== CCNY, Cyclin-Y, Homo sapiens (entries 1 to 204 of 408) ==

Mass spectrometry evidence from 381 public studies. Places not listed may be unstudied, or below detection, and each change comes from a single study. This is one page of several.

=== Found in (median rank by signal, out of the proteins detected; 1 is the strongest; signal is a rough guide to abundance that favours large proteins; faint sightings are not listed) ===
  entorhinal cortex  #1100 of 4800 (1 study)
  iPSC-derived endothelial cells  #1500 of 6700 (1 study)
  VL-17A cells  #1500 of 6100 (1 study)
  temporal cortex  #1300 of 4800 (2 studies, 1100 to 1600)
  articular chondrocytes  #1700 of 7200 (1 study)
  cerebral cortex  #1500 of 5500 (4 studies, 1300 to 2200)
  CA1 region of hippocampus  #1600 of 5300 (1 study)
  IMR-32 cells  #1200 of 3200 (1 study)
  perirhinal cortex  #1500 of 4900 (1 study)
  blood outgrowth endothelial cells  #2100 of 8300 (1 study)
  blood  #1400 of 3400 (1 study)
  premotor cortex  #1400 of 3700 (1 study)
  parietal cortex  #1500 of 3700 (1 study)
  cardiac endothelial cells  #2300 of 8400 (1 study)
  endothelial colony forming cells  #2400 of 8300 (1 study)
  cardiac fibroblasts  #1700 of 3900 (1 study)
  medulla oblongata  #1500 of 2900 (1 study)
  occipital cortex  #1800 of 3800 (1 study)
  transplanted colon organoids  #2000 of 4700 (1 study)
  intestinal organoid monolayers (Homo sapiens with microbial community)  #2300 of 6300 (1 study)
  liver endothelial cells  #2700 of 8400 (1 study)
  iPSC-derived retinal pigment epithelium  #2600 of 7600 (1 study)
  substantia nigra  #2100 of 5000 (2 studies, 1600 to 2700)
  ARPE-19 cells  #2800 of 8300 (1 study)
  foreskin fibroblasts  #2100 of 4800 (1 study)
  pheochromocytoma cells  #1800 of 3600 (1 study)
  blood platelets  #1800 of 3700 (2 studies, 1700 to 2000)
  hippocampal graft (Homo sapiens with Mus musculus)  #2700 of 7600 (1 study)
  temporal artery  #2000 of 4200 (1 study)
  iPSC-derived macrophages  #2600 of 7200 (2 studies, 2000 to 3300)
  placenta  #1600 of 2500 (1 study)
  platelets  #1900 of 3500 (3 studies, 1900 to 2000)
  kidney endothelial cells  #2900 of 8500 (1 study)
  frontal cortex  #2000 of 3900 (4 studies, 1700 to 2300)
  neutrophils  #2000 of 3900 (2 studies, 1700 to 2300)
  brain  #2200 of 4900 (4 studies, 920 to 4200)
  skeletal muscle myotubes  #1900 of 3600 (1 study)
  metastatic pancreatic ductal adenocarcinoma tumor  #2700 of 7000 (1 study)
  Ishikawa cells  #2400 of 5400 (2 studies, 2200 to 2600)
  prefrontal cortex  #3000 of 8500 (1 study)
  white matter  #2400 of 5200 (2 studies, 1600 to 3100)
  hippocampus  #2100 of 4200 (3 studies, 1800 to 2400)
  lung endothelial cells  #3100 of 8500 (1 study)
  cultured adipocytes  #2600 of 6000 (1 study)
  iPSC-derived neurons  #2800 of 6900 (5 studies, 1700 to 4300)
  retinal pigment epithelium  #2900 of 7100 (1 study)
  gastric cancer cell lines  #3000 of 7500 (1 study)
  KM12L4a cells  #2600 of 5600 (1 study)
  sperm  #2800 of 6800 (2 studies)
  placental villi (Homo sapiens with Zika virus)  #2000 of 3200 (1 study)
  brain endothelial cells  #3200 of 8500 (1 study)
  aortic endothelial cells  #2800 of 6100 (2 studies, 2300 to 3200)
  bone marrow mesenchymal stromal cells  #2500 of 4800 (2 studies, 1900 to 3000)
  brain organoids (Homo sapiens with Oropouche virus)  #2600 of 5200 (1 study)
  A673 cells  #2700 of 5900 (2 studies, 2400 to 3000)
  HUVEC  #3100 of 7500 (4 studies, 1800 to 4300)
  placental villi  #2000 of 3200 (1 study)
  HT-1080 cells  #3300 of 8200 (3 studies, 3200 to 3300)
  Kasumi-1 cells  #2400 of 4500 (2 studies, 1500 to 3300)
  pancreatic tumor  #3200 of 7600 (1 study)
  colorectal cancer organoids  #2900 of 6400 (1 study)
  cortical organoids  #2500 of 4700 (2 studies, 2200 to 2900)
  synovial fibroblasts  #2900 of 6000 (1 study)
  PC-3 cells  #3000 of 6600 (8 studies, middle half 2800 to 3300)
  cancer-associated fibroblasts  #3100 of 6700 (2 studies, 3000 to 3200)
  craniopharyngioma  #2700 of 5300 (1 study)
  myotubes  #2300 of 3700 (2 studies, 1600 to 3000)
  colon organoids  #3300 of 7500 (1 study)
  cardiac organoids  #3100 of 6600 (1 study)
  placenta barrier model  #3200 of 7000 (1 study)
  middle temporal gyrus  #2200 of 3200 (1 study)
  dermal lymphatic endothelial cells  #2600 of 4600 (1 study)
  peripheral blood mononuclear cells  #3100 of 6600 (1 study)
  DAOY cells  #3200 of 7000 (1 study)
  skin tumor  #3100 of 6500 (1 study)
  SK-MEL-147 cells  #3500 of 8000 (1 study)
  induced hepatocytes  #3000 of 5900 (1 study)
  MEG-01 cells  #3300 of 7300 (2 studies, 3200 to 3400)
  high-grade glioma  #2600 of 4600 (1 study)
  sensorimotor cortex  #2200 of 3200 (1 study)
  iPSC-derived cardiomyocytes  #3200 of 6500 (3 studies, 3100 to 3300)
  interventricular septum  #2900 of 5400 (1 study)
  olfactory bulb  #2300 of 3300 (1 study)
  DKFZ-BT40 cells  #3000 of 5600 (1 study)
  teratoma  #2300 of 3400 (1 study)
  coronary artery endothelial cells  #2800 of 4800 (1 study)
  cerebral organoids  #3500 of 7500 (3 studies, 2700 to 5000)
  BLM cells  #3600 of 7700 (1 study)
  choroid plexus organoids  #3200 of 6300 (1 study)
  iPSC-derived microglia  #3300 of 6700 (2 studies, 3100 to 3600)
  GAMG cells  #3300 of 6600 (1 study)
  lung microvascular endothelial cells  #2800 of 4600 (1 study)
  ovarian tumor  #3500 of 7300 (3 studies, 3500 to 4800)
  KBM-7 cells  #3600 of 7500 (1 study)
  colon goblet cells  #3400 of 6800 (1 study)
  CD4+ T cells  #3700 of 7700 (2 studies, 3300 to 4100)
  glioblastoma cells  #3600 of 7200 (3 studies, 3300 to 4900)
  A375 cells  #3600 of 7200 (2 studies, 3300 to 3900)
  umbilical vein endothelial cells  #3300 of 6200 (2 studies, 3200 to 3400)
  iPSC-derived cardioids  #2900 of 4600 (1 study)
  exocrine pancreas  #3200 of 5800 (2 studies, 2600 to 3900)
  thoracic aorta  #3500 of 6800 (1 study)
  brainstem  #2700 of 4000 (1 study)
  HepG2 cells  #3800 of 7800 (11 studies, middle half 3600 to 4200)
  NCI-H929 cells  #3900 of 8500 (1 study)
  LM2 cells  #3600 of 7100 (1 study)
  KURAMOCHI cells  #3100 of 5100 (1 study)
  enteroids  #3400 of 6300 (1 study)
  MM.1S cells  #3400 of 6500 (2 studies, 2700 to 4200)
  iPSC-derived astrocytes  #3600 of 6800 (4 studies, 1700 to 3900)
  MDA-MB-231 cells  #4200 of 9300 (4 studies, 3400 to 6200)
  pancreatic islets  #3600 of 6900 (1 study)
  U2OS cells  #3700 of 7300 (6 studies, 2400 to 5800)
  LNCaP cells  #3800 of 7600 (2 studies, 2700 to 4900)
  NCI-H2030 cells  #3900 of 7900 (1 study)
  T-REx-293 cells  #4200 of 8900 (1 study)
  occipital artery  #2900 of 4200 (1 study)
  KM12SM cells  #3600 of 6700 (1 study)
  blood neutrophils  #2900 of 4300 (5 studies, 1700 to 3200)
  RPMI 8226 cells  #3100 of 4900 (1 study)
  stem cell-derived islets  #3000 of 4700 (1 study)
  HAP1 cells  #3900 of 7600 (3 studies, 3700 to 4800)
  esophagus  #3500 of 6000 (1 study)
  dermal fibroblasts  #3600 of 6400 (3 studies, 2500 to 4200)
  iPSC-derived dopaminergic neurons  #4200 of 8800 (1 study)
  tumor  #3500 of 6200 (1 study)
  H441 cells  #3300 of 5500 (2 studies, 2000 to 4700)
  intestinal epithelial cell monolayers  #3300 of 5500 (1 study)
  NCI-H1975 cells  #4000 of 7900 (1 study)
  soleus muscle  #3500 of 5800 (1 study)
  induced pluripotent stem cells  #4100 of 8000 (5 studies, 3000 to 6400)
  Caco-2 cells  #3800 of 7100 (2 studies, 3300 to 4400)
  AGS cells  #3300 of 5300 (3 studies, 2500 to 5000)
  kidney  #3600 of 6400 (1 study)
  brain microvascular endothelial cells  #3300 of 5300 (3 studies, 2600 to 3700)
  exocrine pancreas parenchyma  #3500 of 5900 (1 study)
  DKFZ-BT66 cells  #3500 of 5700 (1 study)
  EBC-1 cells  #3900 of 7100 (1 study)
  medulloblastoma tumor  #4200 of 8300 (1 study)
  JJN-3 cells  #4300 of 8400 (1 study)
  liver  #3500 of 5600 (5 studies, 2500 to 4100)
  DLD-1 cells  #4500 of 9300 (2 studies, 3700 to 5300)
  A431 cells  #4200 of 7900 (1 study)
  pancreatic cancer cells  #4000 of 7000 (2 studies, 3000 to 4900)
  A549 cells  #4000 of 7200 (7 studies, 3500 to 5700)
  cholangiocytes  #4100 of 7500 (1 study)
  K562 cells  #4100 of 7500 (8 studies, middle half 3300 to 5100)
  HEK293 cells  #4200 of 7700 (15 studies, middle half 3300 to 5200)
  cancer cell lines  #3900 of 6600 (1 study)
  prostate cancer cells  #4700 of 9600 (1 study)
  myocardium  #3700 of 6000 (1 study)
  hepatic stellate cells  #3900 of 6400 (1 study)
  KM12C cells  #4000 of 6800 (1 study)
  T cells  #3600 of 5400 (1 study)
  Merkel cell carcinoma xenograft tumor (Homo sapiens with Mus musculus)  #5000 of 11000 (1 study)
  AML cells  #4000 of 6600 (1 study)
  SK-MEL-2 cells  #4400 of 8000 (1 study)
  iPSC-derived myoblasts  #3700 of 5700 (1 study)
  T47D cells  #3800 of 5900 (1 study)
  Huh7 cells  #4500 of 8500 (2 studies, 4500 to 4600)
  Ewing sarcoma xenograft tumors (Homo sapiens with Mus musculus)  #3700 of 5600 (1 study)
  medulloblastoma  #4400 of 7700 (2 studies, 4200 to 4600)
  patient-derived tumoroids  #4100 of 6600 (1 study)
  LS180 cells  #5200 of 11000 (1 study)
  SW620 cells  #4300 of 7300 (2 studies, 4200 to 4400)
  astrocytes  #3800 of 5600 (1 study)
  A549 cells (Homo sapiens with Simian adenovirus Y25 with Severe acute respiratory syndrome coronavirus 2)  #4000 of 6400 (1 study)
  SH-SY5Y cells  #4500 of 8000 (8 studies, middle half 4300 to 5100)
  MCF7 cells  #4400 of 7500 (8 studies, middle half 3700 to 5100)
  mobilized peripheral blood CD34+ cells  #4600 of 8300 (1 study)
  HEK293T cells  #4600 of 8100 (7 studies, 3800 to 6100)
  Caco-2 cells (Homo sapiens with Severe acute respiratory syndrome coronavirus 2)  #4400 of 7400 (1 study)
  fibroblasts  #4500 of 7600 (1 study)
  prostate cancer organoids  #4400 of 7100 (1 study)
  22Rv1 cells  #4000 of 5800 (2 studies, 3300 to 4700)
  LPS141 cells  #4200 of 6600 (1 study)
  MCF10A cells  #4600 of 7800 (2 studies, 2800 to 6400)
  colorectal tumor  #5200 of 10000 (1 study)
  Jurkat cells  #4400 of 7100 (6 studies, 3700 to 5300)
  PANC-1 cells  #4800 of 8400 (1 study)
  UT-7 cells  #4000 of 5900 (1 study)
  PSN1 cells  #4900 of 8900 (1 study)
  heart left ventricle  #4300 of 6800 (2 studies, 3600 to 5100)
  SW480 cells  #4700 of 7900 (3 studies, 4500 to 4800)
  VCaP cells  #4500 of 7100 (1 study)
  BE(2)-C cells  #4600 of 7400 (1 study)
  proximal tubular epithelial cells  #4200 of 6400 (1 study)
  Calu-3 cells (Homo sapiens with Severe acute respiratory syndrome coronavirus 2)  #4600 of 7500 (2 studies, 4400 to 4800)
  Calu-3 cells  #4600 of 7400 (2 studies)
  MIA PaCa-2 cells  #5000 of 8600 (1 study)
  lentoid bodies  #5000 of 8700 (1 study)
  HCT116 cells  #5000 of 8500 (6 studies, 3700 to 6400)
  KYSE-270 cells  #4900 of 8300 (1 study)
  induced neurons  #4800 of 7600 (3 studies, 2700 to 5200)
  TT cells  #5000 of 8100 (1 study)
  leukemic stem/progenitor cells  #4900 of 7800 (1 study)
  QBI-293 cells  #4600 of 7000 (1 study)
  breast  #4800 of 7300 (1 study)
  dermal microvascular endothelial cells  #4600 of 6700 (2 studies, 4500 to 4700)
  N/TERT-1 keratinocytes  #4700 of 6900 (1 study)
  NCI-H660 cells  #5500 of 9500 (1 study)
  T-ALL cells  #4900 of 7500 (1 study)
  OVCAR-8 cells  #4600 of 6600 (1 study)
  SU.86.86 cells  #5100 of 7900 (1 study)